## Rattus norvegicus Lmnb2 – Lamin B2

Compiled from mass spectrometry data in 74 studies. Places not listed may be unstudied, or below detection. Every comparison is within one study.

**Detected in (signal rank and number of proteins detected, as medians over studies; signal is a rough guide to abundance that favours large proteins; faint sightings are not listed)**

* periodontal ligament; no. 32 of 600 (1 study)
* R28 cells; no. 220 of 4200 (1 study)
* skeletal muscle; no. 220 of 3400 (1 study)
* biotube graft; no. 190 of 1600 (1 study)
* heart primordium; no. 460 of 7200 (1 study)
* glomerulus; no. 470 of 6200 (1 study)
* primitive heart tube; no. 550 of 7100 (1 study)
* neurointermediate lobe of pituitary; no. 680 of 7400 (2 studies, 600 to 760)
* INS-1 cells; no. 560 of 5000 (1 study)
* retina; no. 150 of 350 (1 study)
* thymus; no. 650 of 3800 (1 study)
* submandibular gland; no. 770 of 4700 (1 study)
* atrial cardiomyocytes; no. 750 of 4400 (1 study)
* kidney; no. 1000 of 7300 (3 studies, 290 to 2100)
* lung; no. 1000 of 7600 (2 studies, 100 to 1900)
* kidney tubules; no. 930 of 5900 (1 study)
* cerebellum molecular layer; no. 980 of 5100 (1 study)
* visual cortex; no. 600 of 1900 (1 study)
* medial amygdala; no. 940 of 4500 (1 study)
* cardiomyocytes; no. 970 of 4700 (2 studies, 720 to 1200)
* colon; no. 610 of 1800 (1 study)
* cortical neurons; no. 970 of 4700 (1 study)
* medial prefrontal cortex; no. 960 of 4500 (1 study)
* oligodendrocyte precursor cells; no. 850 of 3400 (1 study)
* NR8383 cells; no. 1200 of 6000 (1 study)
* prostate; no. 950 of 3900 (1 study)
* Sertoli cells; no. 1000 of 4400 (1 study)
* nucleus accumbens; no. 1200 of 5900 (2 studies, 650 to 1700)
* skin; no. 440 of 780 (1 study)
* ependymal cells; no. 550 of 1100 (1 study)
* INS-1E cells; no. 1400 of 6300 (2 studies, 1300 to 1400)
* left atrium; no. 1300 of 5600 (1 study)
* right atrium; no. 1300 of 5700 (1 study)
* hippocampus; no. 1200 of 4600 (8 studies, middle half 910 to 1800)
* cerebral cortex; no. 1200 of 3900 (1 study)
* RCS cells; no. 1100 of 3400 (1 study)
* bone marrow mesenchymal stromal cells; no. 1800 of 7300 (1 study)
* astrocytes; no. 1300 of 3700 (1 study)
* spinal cord; no. 1800 of 6700 (2 studies, 1400 to 2200)
* heart; no. 1500 of 4400 (7 studies, 840 to 1700)
* trigeminal ganglion; no. 1600 of 4800 (1 study)
* cerebellar white matter; no. 1600 of 4900 (1 study)
* neocortex; no. 1400 of 3300 (1 study)
* cardiomyocyte-neuron co-culture; no. 1200 of 2500 (1 study)
* heart left ventricle; no. 1400 of 3400 (3 studies, 1200 to 1900)
* frontal cortex; no. 1900 of 5800 (2 studies, 1300 to 2400)
* brain; no. 1600 of 3900 (3 studies, 1600 to 2300)
* right ventricle; no. 1900 of 5300 (1 study)
* PC12 cells; no. 1700 of 3600 (1 study)
* left ventricle; no. 2100 of 5400 (1 study)
* ovary; no. 1500 of 2400 (1 study)
* liver; no. 1900 of 3900 (6 studies, 1100 to 2700)
* cultured neuronal cells; no. 3200 of 6300 (1 study)
* spermatids; no. 2700 of 4200 (1 study)

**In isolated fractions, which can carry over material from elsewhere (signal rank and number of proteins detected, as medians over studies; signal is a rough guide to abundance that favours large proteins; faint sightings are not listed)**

* forebrain, nucleus; no. 45 of 850 (1 study)
* INS-1E cells, nucleus; no. 240 of 9300 (1 study)
* L6 myoblasts, membranes; no. 270 of 6200 (1 study)
* hippocampus, synaptoneurosomes; no. 840 of 3800 (1 study)

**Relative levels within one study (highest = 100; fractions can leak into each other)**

* right atrium 100, left atrium 93, right ventricle 48, left ventricle 41
* lung 100, skeletal muscle 64, kidney 61, testis 34
* fractions of INS-1E cells: nucleus 100, whole 10, membranes 1, cytoplasm 1

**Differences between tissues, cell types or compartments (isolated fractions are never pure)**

* cytoplasm vs total lysate [Rattus norvegicus INS-1E cells]: 27× lower (n=3)
* membrane fraction vs total lysate [Rattus norvegicus INS-1E cells]: 14× lower (n=3)
* nucleus vs total lysate [Rattus norvegicus INS-1E cells]: 10× higher (n=3)
* tubules vs glomeruli, after ex vivo perifusion [Rattus norvegicus]: 1.9× lower (n=3)
* left atrium vs left ventricle [heart tissue of rats]: 2.3× higher (n=3)
* lung vs kidney [Rattus norvegicus]: 1.5× higher (n=4)
* right atrium vs right ventricle [heart tissue of rats]: 1.8× higher (n=3)
* testis vs kidney [Rattus norvegicus]: 1.7× lower (n=4)

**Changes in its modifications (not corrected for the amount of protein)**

* S28 phosphorylation (D3ZLC1): hyperosmotic stress vs untreated [differentiated rat L6 myotubes]: 2.4× higher (n=3)
* S33 phosphorylation (D3ZLC1): hyperosmotic stress vs untreated [differentiated rat L6 myotubes]: 2.4× higher (n=3)
* S447 phosphorylation (D3ZLC1): hyperosmotic stress vs untreated [differentiated rat L6 myotubes]: 2.3× higher (n=3)